Subcellular locations of proteins in human THP-1 monocytic cells after 12 hours of lipopolysaccharide stimulation (1 to 275 of 2204)

THP-1 is a human monocytic leukaemia cell line commonly used as a model of monocytes and macrophages. Here the cells were stimulated for 12 hours with lipopolysaccharide (LPS), a bacterial outer-membrane component that activates Toll-like receptor 4 and triggers a pro-inflammatory response. Cells were then gently lysed and separated on density gradients, and each protein's distribution across the fractions was measured by mass spectrometry with isobaric tags (hyperLOPIT). Proteins were assigned to compartments by a Bayesian classifier trained on well-known organelle markers.

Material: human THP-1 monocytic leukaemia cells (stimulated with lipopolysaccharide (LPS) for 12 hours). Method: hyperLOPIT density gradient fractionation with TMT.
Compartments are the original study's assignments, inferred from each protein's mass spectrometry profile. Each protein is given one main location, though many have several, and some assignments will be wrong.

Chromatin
Activity-dependent neuroprotector homeobox protein (ADNP)
Protein ELYS (AHCTF1)
AT-rich interactive domain-containing protein 1A (ARID1A)
ATPase family AAA domain-containing protein 2 (ATAD2)
Bromodomain adjacent to zinc finger domain protein 1A (BAZ1A)
Tyrosine-protein kinase BAZ1B (BAZ1B)
Nucleosome-remodeling factor subunit BPTF (BPTF)
Bromodomain-containing protein 3 (BRD3)
Bromodomain-containing protein 4 (BRD4)
Chromobox protein homolog 5 (CBX5)
Centromere protein V (CENPV)
Centrosome-associated protein 350 (CEP350)
CGG triplet repeat-binding protein 1 (CGGBP1)
Chromosome alignment-maintaining phosphoprotein 1 (CHAMP1)
Chromodomain-helicase-DNA-binding protein 1-like (CHD1L)
Chromodomain-helicase-DNA-binding protein 2 (CHD2)
Chromodomain-helicase-DNA-binding protein 4 (CHD4)
N-acylneuraminate cytidylyltransferase (CMAS)
Transcriptional repressor CTCF (CTCF)
Protein DEK (DEK)
DnaJ homolog subfamily C member 9 (DNAJC9)
Zinc finger protein ubi-d4 (DPF2)
Histone-lysine N-methyltransferase EHMT2 (EHMT2)
Histone-lysine N-methyltransferase EZH2 (EZH2)
Transcriptional repressor p66-alpha (GATAD2A)
Transcriptional repressor p66-beta (GATAD2B)
Cytokine-like nuclear factor N-PAC (GLYR1)
General transcription factor II-I (GTF2I)
Histone H1.0 (H1-0)
Histone H1.10 (H1-10)
Histone H1.2 (H1-2)
Histone H1.3 (H1-3)
Histone H1.4 (H1-4)
Histone H1.5 (H1-5)
Histone H2AX (H2AX)
Histone H2A.Z (H2AZ1)
Histone H4 (H4C1)
HAUS augmin-like complex subunit 8 (HAUS8) — UniProt's location: cytoplasm and cytoskeleton
High mobility group protein B1 (HMGB1)
High mobility group protein B2 (HMGB2)
High mobility group protein B3 (HMGB3)
Non-histone chromosomal protein HMG-14 (HMGN1)
Non-histone chromosomal protein HMG-17 (HMGN2)
Heterochromatin protein 1-binding protein 3 (HP1BP3)
Gamma-interferon-inducible protein 16 (IFI16)
Inner centromere protein (INCENP)
Probable JmjC domain-containing histone demethylation protein 2C (JMJD1C)
Lysine-specific demethylase 3A (KDM3A)
Lysine-specific demethylase 3B (KDM3B)
Kinesin-like protein KIF2C (KIF2C)
Chromosome-associated kinesin KIF4A (KIF4A)
Prelamin-A/C (LMNA)
Core histone macro-H2A.1 (MACROH2A1)
Methyl-CpG-binding domain protein 1 (MBD1)
Myocyte-specific enhancer factor 2D (MEF2D)
Myeloid cell nuclear differentiation antigen (MNDA)
Mortality factor 4-like protein 1 (MORF4L1)
Double-strand break repair protein MRE11 (MRE11)
DNA mismatch repair protein Msh3 (MSH3)
DNA mismatch repair protein Msh6 (MSH6)
Nibrin (NBN)
Condensin complex subunit 1 (NCAPD2)
Condensin complex subunit 3 (NCAPG)
Protein polybromo-1 (PBRM1)
Sister chromatid cohesion protein PDS5 homolog A (PDS5A)
Sister chromatid cohesion protein PDS5 homolog B (PDS5B)
Polyhomeotic-like protein 2 (PHC2)
PH-interacting protein (PHIP)
Pogo transposable element with ZNF domain (POGZ)
DNA-directed RNA polymerase I subunit RPA34 (POLR1G)
PC4 and SFRS1-interacting protein (PSIP1)
Double-strand-break repair protein rad21 homolog (RAD21)
Regulator of chromosome condensation (RCC1)
Protein RCC2 (RCC2)
ATP-dependent DNA helicase Q1 (RECQL)
Telomere-associated protein RIF1 (RIF1)
Zinc finger protein Rlf (RLF)
DNA-binding protein SATB1 (SATB1)
Paired amphipathic helix protein Sin3a (SIN3A)
SWI/SNF-related matrix-associated actin-dependent regulator of chromatin subfamily A member 2 (SMARCA2)
SWI/SNF-related matrix-associated actin-dependent regulator of chromatin subfamily A member 5 (SMARCA5)
SWI/SNF complex subunit SMARCC1 (SMARCC1)
SWI/SNF-related matrix-associated actin-dependent regulator of chromatin subfamily D member 2 (SMARCD2)
SWI/SNF-related matrix-associated actin-dependent regulator of chromatin subfamily E member 1 (SMARCE1)
Structural maintenance of chromosomes protein 1A (SMC1A)
Structural maintenance of chromosomes protein 2 (SMC2)
Structural maintenance of chromosomes protein 3 (SMC3)
Structural maintenance of chromosomes protein 4 (SMC4)
Sp110 nuclear body protein (SP110)
Protein TASOR (TASOR)
Lamina-associated polypeptide 2, isoform alpha (TMPO)
DNA topoisomerase 1 (TOP1)
DNA topoisomerase 2-alpha (TOP2A)
DNA topoisomerase 2-beta (TOP2B)
Targeting protein for Xklp2 (TPX2)
Nucleolar transcription factor 1 (UBTF)
E3 ubiquitin-protein ligase UHRF1 (UHRF1)
E3 ubiquitin-protein ligase UHRF2 (UHRF2)
Serine/threonine-protein kinase VRK1 (VRK1)
Transcriptional repressor protein YY1 (YY1)
Zinc finger E-box-binding homeobox 2 (ZEB2)
Zinc finger protein 516 (ZNF516)

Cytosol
Alanine--tRNA ligase, cytoplasmic (AARS1)
BRISC complex subunit Abraxas 2 (ABRAXAS2)
Golgi resident protein GCP60 (ACBD3) — UniProt's location: Golgi and mitochondrion
Low molecular weight phosphotyrosine protein phosphatase (ACP1)
Acetyl-coenzyme A synthetase, cytoplasmic (ACSS2)
Alpha-actinin-4 (ACTN4)
Adenylosuccinate synthetase isozyme 2 (ADSS2)
Adenosylhomocysteinase (AHCY)
Activator of 90 kDa heat shock protein ATPase homolog 1 (AHSA1)
Aminoacyl tRNA synthase complex-interacting multifunctional protein 2 (AIMP2)
AH receptor-interacting protein (AIP)
Aldo-keto reductase family 1 member A1 (AKR1A1)
Aldo-keto reductase family 1 member B1 (AKR1B1)
Aldehyde dehydrogenase family 16 member A1 (ALDH16A1)
Fructose-bisphosphate aldolase C (ALDOC)
AMP deaminase 2 (AMPD2)
Acidic leucine-rich nuclear phosphoprotein 32 family member A (ANP32A)
Annexin A1 (ANXA1)
Annexin A11 (ANXA11)
Annexin A5 (ANXA5)
Annexin A7 (ANXA7)
AP-1 complex subunit gamma-like 2 (AP1G2)
AP-3 complex subunit beta-1 (AP3B1)
AP-3 complex subunit delta-1 (AP3D1)
AP-3 complex subunit sigma-1 (AP3S1)
Acylamino-acid-releasing enzyme (APEH)
Adenine phosphoribosyltransferase (APRT)
Serine/threonine-protein kinase A-Raf (ARAF)
Arf-GAP with Rho-GAP domain, ANK repeat and PH domain-containing protein 1 (ARAP1)
Coatomer subunit delta (ARCN1)
ADP-ribosylation factor 1 (ARF1) — UniProt's location: Golgi and synapse
Brefeldin A-inhibited guanine nucleotide-exchange protein 1 (ARFGEF1)
Rho GTPase-activating protein 1 (ARHGAP1)
Rho GTPase-activating protein 25 (ARHGAP25)
Rho GDP-dissociation inhibitor 1 (ARHGDIA)
Rho GDP-dissociation inhibitor 2 (ARHGDIB)
Rho guanine nucleotide exchange factor 1 (ARHGEF1)
Rho guanine nucleotide exchange factor 7 (ARHGEF7)
ADP-ribosylation factor-like protein 3 (ARL3)
Asparagine synthetase [glutamine-hydrolyzing] (ASNS)
Argininosuccinate synthase (ASS1)
Ubiquitin-like-conjugating enzyme ATG3 (ATG3)
Bifunctional purine biosynthesis protein ATIC (ATIC)
Ataxin-10 (ATXN10)
BRISC and BRCA1-A complex member 1 (BABAM1)
Large proline-rich protein BAG6 (BAG6)
Bridging integrator 2 (BIN2)
Flavin reductase (NADPH) (BLVRB)
BolA-like protein 2 (BOLA2)
3'(2'),5'-bisphosphate nucleotidase 1 (BPNT1)
BRO1 domain-containing protein BROX (BROX) — UniProt's location: nucleus
Carbonic anhydrase 2 (CA2)
Calcium-binding protein 39 (CAB39)
Cullin-associated NEDD8-dissociated protein 1 (CAND1)
Macrophage-capping protein (CAPG)
Calpain-1 catalytic subunit (CAPN1)
Calpain-2 catalytic subunit (CAPN2)
Calpain small subunit 1 (CAPNS1)
F-actin-capping protein subunit alpha-1 (CAPZA1)
F-actin-capping protein subunit alpha-2 (CAPZA2)
F-actin-capping protein subunit beta (CAPZB)
Caspase recruitment domain-containing protein 9 (CARD9)
Caspase-1 (CASP1)
Caspase-3 (CASP3)
E3 ubiquitin-protein ligase CBL (CBL)
Carbonyl reductase [NADPH] 1 (CBR1)
Cystathionine beta-synthase (CBS)
Cell division cycle and apoptosis regulator protein 1 (CCAR1)
T-complex protein 1 subunit beta (CCT2)
T-complex protein 1 subunit gamma (CCT3)
T-complex protein 1 subunit delta (CCT4)
T-complex protein 1 subunit epsilon (CCT5)
T-complex protein 1 subunit zeta (CCT6A)
T-complex protein 1 subunit theta (CCT8)
Hsp90 co-chaperone Cdc37 (CDC37)
Cyclin-dependent kinase 6 (CDK6)
Choline/ethanolamine kinase (CHKB)
Cysteine and histidine-rich domain-containing protein 1 (CHORDC1)
Probable cytosolic iron-sulfur protein assembly protein CIAO1 (CIAO1)
Anamorsin (CIAPIN1)
Chloride intracellular channel protein 1 (CLIC1)
UMP-CMP kinase (CMPK1)
Cytosolic non-specific dipeptidase (CNDP2)
Calponin-2 (CNN2)
Coatomer subunit alpha (COPA)
Coatomer subunit beta' (COPB2)
Coatomer subunit epsilon (COPE)
COP9 signalosome complex subunit 3 (COPS3)
Coronin-1A (CORO1A)
Coactosin-like protein (COTL1)
Copine-3 (CPNE3)
Cellular retinoic acid-binding protein 1 (CRABP1)
Crk-like protein (CRKL)
Casein kinase II subunit alpha (CSNK2A1) — UniProt's location: nucleus
Cystatin-B (CSTB)
CTP synthase 1 (CTPS1)
Cullin-2 (CUL2) — UniProt's location: nucleus
CYFIP-related Rac1 interactor B (CYRIB) — UniProt's location: membrane and mitochondrion
Aspartate--tRNA ligase, cytoplasmic (DARS1)
Deoxycytidine kinase (DCK) — UniProt's location: nucleus
Dynactin subunit 1 (DCTN1)
Dynactin subunit 2 (DCTN2)
C-myc promoter-binding protein (DENND4A) — UniProt's location: nucleus
DENN domain-containing protein 4B (DENND4B) — UniProt's location: Golgi
Protein diaphanous homolog 1 (DIAPH1)
DnaJ homolog subfamily C member 7 (DNAJC7)
Docking protein 2 (DOK2)
Dipeptidyl peptidase 3 (DPP3)
Dipeptidyl peptidase 9 (DPP9)
Dihydropyrimidine dehydrogenase [NADP(+)] (DPYD)
Dihydropyrimidinase-related protein 2 (DPYSL2)
Destrin (DSTN)
Early endosome antigen 1 (EEA1)
EF-hand domain-containing protein D2 (EFHD2) — UniProt's location: membrane raft
Eukaryotic translation initiation factor 5 (EIF5)
Elongin-C (ELOC) — UniProt's location: nucleus
Elongator complex protein 1 (ELP1)
Alpha-enolase (ENO1)
S-formylglutathione hydrolase (ESD)
Fatty acid-binding protein 5 (FABP5)
FAS-associated factor 1 (FAF1) — UniProt's location: nucleus
Fumarylacetoacetase (FAH)
Protein FAM114A2 (FAM114A2)
Farnesyl pyrophosphate synthase (FDPS)
Peptidyl-prolyl cis-trans isomerase FKBP4 (FKBP4)
Peptidyl-prolyl cis-trans isomerase FKBP5 (FKBP5)
Filamin-B (FLNB)
Ketosamine-3-kinase (FN3KRP)
Protein furry homolog (FRY)
Protein furry homolog-like (FRYL)
Fascin (FSCN1)
Glucose-6-phosphate 1-dehydrogenase (G6PD)
Cyclin-G-associated kinase (GAK)
Galactokinase (GALK1)
Galactose-1-phosphate uridylyltransferase (GALT)
GTPase-activating protein and VPS9 domain-containing protein 1 (GAPVD1) — UniProt's location: membrane and endosome
Trifunctional purine biosynthetic protein adenosine-3 (GART)
1,4-alpha-glucan-branching enzyme (GBE1)
Glutamate--cysteine ligase regulatory subunit (GCLM)
Rab GDP dissociation inhibitor beta (GDI2)
GDP-L-fucose synthase (GFUS)
Gamma-glutamylaminecyclotransferase (GGACT)
Lactoylglutathione lyase (GLO1)
Glyoxalase domain-containing protein 4 (GLOD4) — UniProt's location: mitochondrion
Glia maturation factor gamma (GMFG)
GMP synthase [glutamine-hydrolyzing] (GMPS)
Golgin subfamily A member 3 (GOLGA3)
Growth factor receptor-bound protein 2 (GRB2)
GRIP1-associated protein 1 (GRIPAP1) — UniProt's location: early endosome membrane and recycling endosome membrane
Eukaryotic peptide chain release factor GTP-binding subunit ERF3A (GSPT1)
Glutathione synthetase (GSS)
Glutathione S-transferase omega-1 (GSTO1)
Glutathione S-transferase P (GSTP1)
Histidine--tRNA ligase, cytoplasmic (HARS1)
HBS1-like protein (HBS1L)
Hematopoietic lineage cell-specific protein (HCLS1)
E3 ubiquitin-protein ligase HECTD1 (HECTD1)
Protein HGH1 homolog (HGH1)
Adenosine 5'-monophosphoramidase HINT1 (HINT1)
Porphobilinogen deaminase (HMBS)
Hydroxymethylglutaryl-CoA synthase, cytoplasmic (HMGCS1)
Heterogeneous nuclear ribonucleoprotein F (HNRNPF) — UniProt's location: nucleus and nucleoplasm
Hypoxanthine-guanine phosphoribosyltransferase (HPRT1)
Heat shock protein HSP 90-alpha (HSP90AA1)
Heat shock protein HSP 90-beta (HSP90AB1)
Heat shock 70 kDa protein 1B (HSPA1B)
Heat shock 70 kDa protein 4 (HSPA4)
Heat shock 70 kDa protein 4L (HSPA4L)
Heat shock cognate 71 kDa protein (HSPA8)
Heat shock protein beta-1 (HSPB1)
Heat shock protein 105 kDa (HSPH1)
Isoleucine--tRNA ligase, cytoplasmic (IARS1)
Isocitrate dehydrogenase [NADP] cytoplasmic (IDH1)

Most assignments match textbook locations: ribosome biogenesis factors such as NOP58, BOP1 and UTP18 in the nucleolus, respiratory chain and matrix enzymes in mitochondria, and fatty-acid-metabolism enzymes such as EHHADH and ACOT8 in peroxisomes. A few calls are less expected, such as the interferon-induced OAS3 with ribosomes and EIF3F in the nucleus, and likely reflect co-sedimentation rather than true residence. Assignments describe where a protein mostly sits in this gradient and can differ from those of resting cells.